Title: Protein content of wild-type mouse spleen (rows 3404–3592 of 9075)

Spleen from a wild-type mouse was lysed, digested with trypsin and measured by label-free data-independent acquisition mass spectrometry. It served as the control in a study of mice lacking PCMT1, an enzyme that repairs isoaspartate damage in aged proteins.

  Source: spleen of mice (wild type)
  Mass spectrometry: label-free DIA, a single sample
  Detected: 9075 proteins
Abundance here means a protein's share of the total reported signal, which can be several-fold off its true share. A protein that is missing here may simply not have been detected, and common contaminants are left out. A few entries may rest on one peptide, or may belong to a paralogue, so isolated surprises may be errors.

Syntaxin-17 (Stx17) [Q9D0I4]: 26 ppm; Adenosine 5'-monophosphoramidase HINT2 (Hint2) [Q9D0S9]: 26 ppm; Histone H3.2 (H3c2) [P84228]: 26 ppm; Protein FAM32A (Fam32a) [Q9CR80]: 26 ppm; Polypeptide N-acetylgalactosaminyltransferase 2 (Galnt2) [Q6PB93]: 26 ppm; Latent-transforming growth factor beta-binding protein 4 (Ltbp4) [Q8K4G1]: 26 ppm; NLR family member X1 (Nlrx1) [Q3TL44]: 26 ppm; COX assembly mitochondrial protein 2 homolog (Cmc2) [Q8K199]: 26 ppm; DNA repair-scaffolding protein (Spidr) [Q8BGX7]: 26 ppm; (3R)-3-hydroxyacyl-CoA dehydrogenase (Hsd17b8) [P50171]: 26 ppm; Mitochondrial import inner membrane translocase subunit TIM14 (Dnajc19) [Q9CQV7]: 26 ppm; Origin recognition complex subunit 3 (Orc3) [Q9JK30]: 26 ppm; Probable ATP-dependent RNA helicase DHX34 (Dhx34) [Q9DBV3]: 26 ppm; Heme A synthase COX15 (Cox15) [Q8BJ03]: 26 ppm; Terminal uridylyltransferase 7 (Tut7) [Q5BLK4]: 26 ppm; Tax1-binding protein 3 (Tax1bp3) [Q9DBG9]: 26 ppm; Serine/threonine-protein kinase MARK2 (Mark2) [Q05512]: 26 ppm; Transcriptional repressor CTCF (Ctcf) [Q61164]: 26 ppm; H/ACA ribonucleoprotein complex subunit 3 (Nop10) [Q9CQS2]: 26 ppm; TBC1 domain family member 13 (Tbc1d13) [Q8R3D1]: 26 ppm; Ubiquitin carboxyl-terminal hydrolase 46 (Usp46) [P62069]: 26 ppm; Stefin-3 (Stfa3) [P35173]: 26 ppm; Large ribosomal subunit protein mL50 (Mrpl50) [Q8VDT9]: 26 ppm; Integrator complex subunit 10 (Ints10) [Q8K2A7]: 26 ppm; Formin-like protein 2 (Fmnl2) [A2APV2]: 26 ppm; Protein CMSS1 (Cmss1) [Q9CZT6]: 26 ppm.
Phosphatidylinositol 3-kinase regulatory subunit alpha (Pik3r1) [P26450]: 26 ppm; Regulator of microtubule dynamics protein 1 (Rmdn1) [Q9DCV4]: 26 ppm; Heat shock 70 kDa protein 1B (Hspa1b/Hspa1a) [P17879]: 26 ppm; Ribosome-recycling factor, mitochondrial (Mrrf) [Q9D6S7]: 26 ppm; Integrator complex subunit 8 (Ints8) [Q80V86]: 26 ppm; Xaa-Pro aminopeptidase 3 (Xpnpep3) [B7ZMP1]: 26 ppm; Gamma-parvin (Parvg) [Q9ERD8]: 26 ppm; Sodium channel modifier 1 (Scnm1) [Q8K136]: 26 ppm; ATP-binding cassette subfamily G member 4 (Abcg4) [Q91WA9]: 26 ppm; Integrator complex subunit 4 (Ints4) [Q8CIM8]: 26 ppm; Upstream stimulatory factor 1 (Usf1) [Q61069]: 26 ppm; Bifunctional arginine demethylase and lysyl-hydroxylase JMJD6 (Jmjd6) [Q9ERI5]: 26 ppm; Novel acetylcholine receptor chaperone (Tmem35a) [Q9D328]: 26 ppm; Tripartite motif-containing protein 12A (Trim12a) [Q99PQ1]: 26 ppm; E3 ubiquitin-protein ligase TRIM33 (Trim33) [Q99PP7]: 26 ppm; Ubiquitin-related modifier 1 (Urm1) [Q9D2P4]: 26 ppm; Echinoderm microtubule-associated protein-like 1 (Eml1) [Q05BC3]: 26 ppm; Transcription initiation factor TFIID subunit 10 (Taf10) [Q8K0H5]: 26 ppm; Protein tyrosine phosphatase receptor type C-associated protein (Ptprcap) [Q64697]: 26 ppm; RNA-binding protein 26 (Rbm26) [Q6NZN0]: 26 ppm; Protein transport protein Sec16A (Sec16a) [E9QAT4]: 26 ppm; pre-mRNA 3' end processing protein WDR33 (Wdr33) [Q8K4P0]: 26 ppm; Cytochrome P450 20A1 (Cyp20a1) [Q8BKE6]: 26 ppm; Translational activator of cytochrome c oxidase 1 (Taco1) [Q8K0Z7]: 26 ppm; Chromobox protein homolog 1 (Cbx1) [P83917]: 26 ppm; F-BAR domain only protein 2 (Fcho2) [Q3UQN2]: 26 ppm.
Proteasome assembly chaperone 4 (Psmg4) [P0C7N9]: 26 ppm; Pleckstrin homology domain-containing family A member 2 (Plekha2) [Q9ERS5]: 26 ppm; Protein phosphatase 3 catalytic subunit alpha (Ppp3ca) [P63328]: 26 ppm; Signal transducer and activator of transcription 5A (Stat5a) [P42230]: 25 ppm; N-acetylglucosamine-6-sulfatase (Gns) [Q8BFR4]: 25 ppm; ADP-ribosylation factor-like protein 8B (Arl8b) [Q9CQW2]: 25 ppm; Sorting nexin-27 (Snx27) [Q3UHD6]: 25 ppm; Guanylate-binding protein 5 (Gbp5) [Q8CFB4]: 25 ppm; Transformer-2 protein homolog alpha (Tra2a) [Q6PFR5]: 25 ppm; Protein ELYS (Ahctf1) [Q8CJF7]: 25 ppm; FHF complex subunit HOOK interacting protein 2A (Fhip2a) [Q8CDM8]: 25 ppm; Plasma membrane calcium-transporting ATPase 1 (Atp2b1) [G5E829]: 25 ppm; Guanylate cyclase soluble subunit alpha-1 (Gucy1a1) [Q9ERL9]: 25 ppm; DNA-directed RNA polymerases I and III subunit RPAC2 (Polr1d) [P97304]: 25 ppm; Target of Myb1 membrane trafficking protein (Tom1) [O88746]: 25 ppm; GRB10-interacting GYF protein 2 (Gigyf2) [Q6Y7W8]: 25 ppm; Elongator complex protein 4 (Elp4) [Q9ER73]: 25 ppm; ATP-binding cassette sub-family F member 3 (Abcf3) [Q8K268]: 25 ppm; Suppressor of SWI4 1 homolog (Ppan) [Q91YU8]: 25 ppm; Nipped-B-like protein (Nipbl) [Q6KCD5]: 25 ppm; Torsin-1B (Tor1b) [Q9ER41]: 25 ppm; U3 small nucleolar ribonucleoprotein protein MPP10 (Mphosph10) [Q810V0]: 25 ppm; E3 ubiquitin-protein ligase makorin-2 (Mkrn2) [Q9ERV1]: 25 ppm; Dynein light chain Tctex-type 1 (Dynlt1) [P51807]: 25 ppm; Protein kinase C epsilon type (Prkce) [P16054]: 25 ppm; E3 ubiquitin-protein ligase ARIH1 (Arih1) [Q9Z1K5]: 25 ppm.
Exosome complex component CSL4 (Exosc1) [Q9DAA6]: 25 ppm; Chromosome transmission fidelity protein 18 homolog (Chtf18) [Q8BIW9]: 25 ppm; Dolichyl-diphosphooligosaccharide--protein glycosyltransferase subunit MAGT1 (Magt1) [Q9CQY5]: 25 ppm; Mitochondrial import receptor subunit TOM7 homolog (Tomm7) [Q9D173]: 25 ppm; Nucleolar complex protein 3 homolog (Noc3l) [Q8VI84]: 25 ppm; Targeting protein for Xklp2 (Tpx2) [A2APB8]: 25 ppm; MAP/microtubule affinity-regulating kinase 3 (Mark3) [Q03141]: 25 ppm; Mannose-1-phosphate guanylyltransferase regulatory subunit alpha (Gmppa) [Q922H4]: 25 ppm; KH homology domain-containing protein 4 (Khdc4) [Q3TCX3]: 25 ppm; Phosphatidylinositol 4-kinase alpha (Pi4ka) [E9Q3L2]: 25 ppm; THO complex subunit 5 homolog (Thoc5) [Q8BKT7]: 25 ppm; Large ribosomal subunit protein uL29m (Mrpl47) [Q8K2Y7]: 25 ppm; Prolow-density lipoprotein receptor-related protein 1 (Lrp1) [Q91ZX7]: 25 ppm; Interferon-induced transmembrane protein 2 (Ifitm2) [Q99J93]: 25 ppm; BRI3-binding protein (Bri3bp) [Q8BXV2]: 25 ppm; Protein SLFN14 (Slfn14) [V9GXG1]: 25 ppm; Arachidonate 5-lipoxygenase-activating protein (Alox5ap) [P30355]: 25 ppm; Phosphatidylinositol 4,5-bisphosphate 3-kinase catalytic subunit gamma isoform (Pik3cg) [Q9JHG7]: 25 ppm; Beclin-1 (Becn1) [O88597]: 25 ppm; Sushi domain-containing protein 2 (Susd2) [Q9DBX3]: 25 ppm; TSC22 domain family protein 4 (Tsc22d4) [Q9EQN3]: 25 ppm; SAGA-associated factor 29 (Sgf29) [Q9DA08]: 25 ppm; Nuclear pore complex protein Nup50 (Nup50) [Q9JIH2]: 25 ppm; Protein zwilch homolog (Zwilch) [Q8R060]: 25 ppm; mRNA export factor (Rae1) [Q8C570]: 25 ppm; Aminoacylase-1 (Acy1) [Q99JW2]: 25 ppm.
Enoyl-[acyl-carrier-protein] reductase, mitochondrial (Mecr) [Q9DCS3]: 25 ppm; Endophilin-B2 (Sh3glb2) [Q8R3V5]: 25 ppm; Fructosamine-3-kinase (Fn3k) [Q9ER35]: 25 ppm; Nuclear factor of activated T-cells, cytoplasmic 3 (Nfatc3) [P97305]: 25 ppm; WD repeat-containing protein 55 (Wdr55) [Q9CX97]: 25 ppm; Clathrin light chain B (Cltb) [Q6IRU5]: 25 ppm; PCI domain-containing protein 2 (Pcid2) [Q8BFV2]: 25 ppm; VPS10 domain-containing receptor SorCS2 (Sorcs2) [Q9EPR5]: 25 ppm; Syntaxin-binding protein 1 (Stxbp1) [O08599]: 25 ppm; Acetyl-CoA carboxylase 1 (Acaca) [Q5SWU9]: 25 ppm; F-box only protein 22 (Fbxo22) [Q78JE5]: 25 ppm; CTD nuclear envelope phosphatase 1 (Ctdnep1) [Q3TP92]: 25 ppm; Ubiquitin-conjugating enzyme E2 G2 (Ube2g2) [P60605]: 25 ppm; Transcription factor A, mitochondrial (Tfam) [P40630]: 25 ppm; Fanconi anemia group D2 protein homolog (Fancd2) [Q80V62]: 25 ppm; UBX domain-containing protein 6 (Ubxn6) [Q99PL6]: 25 ppm; Ribosomal biogenesis protein LAS1L (Las1l) [A2BE28]: 25 ppm; G-patch domain and KOW motifs-containing protein (Gpkow) [Q56A08]: 25 ppm; Adhesion G protein-coupled receptor E1 (Adgre1) [Q61549]: 25 ppm; Alanine--tRNA ligase, mitochondrial (Aars2) [Q14CH7]: 25 ppm; Mitochondrial import inner membrane translocase subunit Tim9 (Timm9) [Q9WV98]: 25 ppm; RNA 3'-terminal phosphate cyclase-like protein (Rcl1) [Q9JJT0]: 25 ppm; Integrator complex subunit 9 (Ints9) [Q8K114]: 25 ppm; Mothers against decapentaplegic homolog 2 (Smad2) [Q62432]: 25 ppm; Striatin-interacting protein 1 (Strip1) [Q8C079]: 25 ppm; N-acylneuraminate-9-phosphatase (Nanp) [Q9CPT3]: 25 ppm.
Neutrophil cytosol factor 4 (Ncf4) [P97369]: 25 ppm; RNA polymerase-associated protein LEO1 (Leo1) [Q5XJE5]: 25 ppm; Heat shock protein beta-1 (Hspb1) [P14602]: 25 ppm; Apolipoprotein B receptor (Apobr) [Q8VBT6]: 25 ppm; Small ribosomal subunit protein uS7m (Mrps7) [Q80X85]: 25 ppm; Retinoid-inducible serine carboxypeptidase (Scpep1) [Q920A5]: 25 ppm; Catenin beta-1 (Ctnnb1) [Q02248]: 25 ppm; Zinc finger CCCH domain-containing protein 4 (Zc3h4) [Q6ZPZ3]: 25 ppm; CapZ-interacting protein (Rcsd1) [Q3UZA1]: 25 ppm; Glutathione hydrolase 5 proenzyme (Ggt5) [Q9Z2A9]: 24 ppm; Vacuolar-sorting protein SNF8 (Snf8) [Q9CZ28]: 24 ppm; Integrin alpha-6 (Itga6) [Q61739]: 24 ppm; Serine/threonine-protein kinase 26 (Stk26) [Q99JT2]: 24 ppm; Transmembrane 7 superfamily member 3 (Tm7sf3) [Q9CRG1]: 24 ppm; STAM-binding protein (Stambp) [Q9CQ26]: 24 ppm; Echinoderm microtubule-associated protein-like 2 (Eml2) [Q7TNG5]: 24 ppm; Inactive tyrosine-protein kinase 7 (Ptk7) [Q8BKG3]: 24 ppm; Sodium/hydrogen exchanger 1 (Slc9a1) [Q61165]: 24 ppm; Mitochondrial fission regulator 2 (Mtfr2) [Q8VED8]: 24 ppm; SAM domain-containing protein SAMSN-1 (Samsn1) [P57725]: 24 ppm; E3 SUMO-protein ligase PIAS1 (Pias1) [O88907]: 24 ppm; Serine/threonine-protein kinase STK11 (Stk11) [Q9WTK7]: 24 ppm; UDP-N-acetylglucosamine transporter (Slc35a3) [Q8R1T4]: 24 ppm; U3 small nucleolar ribonucleoprotein protein IMP4 (Imp4) [Q8VHZ7]: 24 ppm; Sterol carrier protein 2 (Scp2) [P32020]: 24 ppm; Interferon regulatory factor 2-binding protein 1 (Irf2bp1) [Q8R3Y8]: 24 ppm.
Glutamate-rich WD repeat-containing protein 1 (Grwd1) [Q810D6]: 24 ppm; Kinesin-like protein KIFC1 (Kifc1) [Q9QWT9]: 24 ppm; Secretory carrier-associated membrane protein 1 (Scamp1) [Q8K021]: 24 ppm; Pyruvate carboxylase, mitochondrial (Pc) [Q05920]: 24 ppm; Anoctamin-6 (Ano6) [Q6P9J9]: 24 ppm; Vacuolar protein sorting-associated protein 72 homolog (Vps72) [Q62481]: 24 ppm; Zinc finger RNA-binding protein (Zfr) [O88532]: 24 ppm; Small ribosomal subunit protein uS17m (Mrps17) [Q9CQE3]: 24 ppm; Podocalyxin (Podxl) [Q9R0M4]: 24 ppm; TBC1 domain family member 12 (Tbc1d12) [Q6A039]: 24 ppm; Prenylcysteine oxidase 1 (Pcyox1) [Q9CQF9]: 24 ppm; Docking protein 1 (Dok1) [P97465]: 24 ppm; Threonine synthase-like 1 (Thnsl1) [Q8BH55]: 24 ppm; EGF-containing fibulin-like extracellular matrix protein 1 (Efemp1) [Q8BPB5]: 24 ppm; KAT8 regulatory NSL complex subunit 3 (Kansl3) [A2RSY1]: 24 ppm; Syntaxin-binding protein 3 (Stxbp3) [Q60770]: 24 ppm; Aldehyde dehydrogenase family 3 member B1 (Aldh3b1) [Q80VQ0]: 24 ppm; Gephyrin (Gphn) [Q8BUV3]: 24 ppm; Activity-dependent neuroprotector homeobox protein (Adnp) [Q9Z103]: 24 ppm; Dual specificity tyrosine-phosphorylation-regulated kinase 1B (Dyrk1b) [Q9Z188]: 24 ppm; Hydroxymethylglutaryl-CoA synthase, mitochondrial (Hmgcs2) [P54869]: 24 ppm; Histone lysine acetyltransferase CREBBP (Crebbp) [P45481]: 24 ppm; DNA helicase B (Helb) [Q6NVF4]: 24 ppm; Cytohesin-2 (Cyth2) [P63034]: 24 ppm; Beta-centractin (Actr1b) [Q8R5C5]: 24 ppm; Choline/ethanolaminephosphotransferase 1 (Cept1) [Q8BGS7]: 24 ppm.
Methyl-CpG-binding domain protein 2 (Mbd2) [Q9Z2E1]: 24 ppm; Tyrosine--tRNA ligase, mitochondrial (Yars2) [Q8BYL4]: 24 ppm; Propionyl-CoA carboxylase beta chain, mitochondrial (Pccb) [Q99MN9]: 24 ppm; Protein MON2 homolog (Mon2) [Q80TL7]: 24 ppm; Protein PET117 homolog, mitochondrial (Pet117) [P0DJF2]: 24 ppm; IQ motif and SEC7 domain-containing protein 1 (Iqsec1) [Q8R0S2]: 24 ppm; GEL complex subunit OPTI (Rab5if) [Q9CQT9]: 24 ppm.